Glycerol-3-phosphate dehydrogenase (GPD1L2), Gallus gallus

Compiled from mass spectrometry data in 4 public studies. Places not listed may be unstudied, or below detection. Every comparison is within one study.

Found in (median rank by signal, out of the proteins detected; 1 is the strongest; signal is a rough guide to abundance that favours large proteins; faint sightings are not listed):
  liver | #38 of 3300 (2 studies, 32 to 43)
  brain | #1000 of 6300 (1 study)

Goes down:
  resilient vs susceptible birds, 48 h after H7N1 HPAIV infection — blood plasma of Ross 308 broiler chickens — quantified only in susceptible 48 h (n=2)